## Bos taurus GPC4 (Glypican 4) [F1MCX1]

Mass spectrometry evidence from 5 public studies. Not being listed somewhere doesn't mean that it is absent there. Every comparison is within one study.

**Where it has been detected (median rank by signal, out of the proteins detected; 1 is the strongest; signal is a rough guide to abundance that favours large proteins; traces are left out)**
  kidney | #1500 of 5200 (1 study)
  submandibular gland | #1800 of 3100 (1 study)
  testis | #2400 of 4400 (1 study)
  anterior pituitary | #2400 of 3800 (1 study)
  myoblasts | #3200 of 4800 (1 study)

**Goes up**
  conventional differentiation medium vs undifferentiated myoblasts in myoblast medium [primary bovine myoblast lines derived from skeletal muscle and expanded in culture]: 2× (n=2)